CSF3 (Granulocyte colony-stimulating factor) in Homo sapiens [P09919]

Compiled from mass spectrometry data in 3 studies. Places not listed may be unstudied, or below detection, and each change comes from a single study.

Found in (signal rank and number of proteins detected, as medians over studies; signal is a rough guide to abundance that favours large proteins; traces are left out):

* U-87 MG cells — #1600 of 2500 (1 study)

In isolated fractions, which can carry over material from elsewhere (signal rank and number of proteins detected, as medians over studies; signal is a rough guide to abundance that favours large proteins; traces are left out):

* HS-5 cells, culture medium — #270 of 1900 (1 study)

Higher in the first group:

* wild-type anastellin (30 µM, 24 h) vs untreated — conditioned basal media from primary human coronary artery smooth muscle cells — 5× (n=3)
* L37AY40A mutant anastellin (30 µM, 24 h) vs untreated — conditioned basal media from primary human coronary artery smooth muscle cells — 5.8× (n=3)